Title: Schizosaccharomyces pombe High-affinity glucose transporter ght5 (ght5) [P78831]

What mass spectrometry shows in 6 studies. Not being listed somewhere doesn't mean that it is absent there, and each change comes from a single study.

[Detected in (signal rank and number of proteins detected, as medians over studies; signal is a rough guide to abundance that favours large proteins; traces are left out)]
* cultured cells [no. 650 of 1800 (4 studies, 320 to 1000)]

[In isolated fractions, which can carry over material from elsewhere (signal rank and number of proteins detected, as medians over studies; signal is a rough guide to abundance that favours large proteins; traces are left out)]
* cultured cells, culture medium [no. 400 of 2800 (1 study)]

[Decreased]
* phosphate-free medium for 24 h vs before starvation — Schizosaccharomyces pombe whole-cell lysates — 1.4x